**Crude ribosome proteins in ychF-deleted Escherichia coli with and without plasmid-borne YchF**

This comparison covers crude ribosome preparations from an Escherichia coli strain lacking ychF, with and without ychF re-expressed from an arabinose-inducible pBAD plasmid. YchF is a ribosome-binding ATPase proposed to bind the (p)ppGpp synthetase RelA and help recruit it to ribosomes.

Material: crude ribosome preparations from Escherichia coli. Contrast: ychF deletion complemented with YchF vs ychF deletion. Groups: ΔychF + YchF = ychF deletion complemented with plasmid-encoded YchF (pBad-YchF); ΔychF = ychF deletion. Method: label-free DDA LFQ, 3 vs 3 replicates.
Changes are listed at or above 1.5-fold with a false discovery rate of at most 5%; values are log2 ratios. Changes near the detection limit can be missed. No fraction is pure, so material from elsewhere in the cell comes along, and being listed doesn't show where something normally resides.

Of 657 proteins tested, 1 was higher and none lower in “ΔychF + YchF” than in “ΔychF”.

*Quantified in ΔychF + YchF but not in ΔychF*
Gene	Protein name	Replicates detected
ychF	Ribosome-binding ATPase YchF	3/3

YchF differs most clearly and is detected only in the complemented strain. Its level there stays well below the wild-type level, so the re-expression is only partial.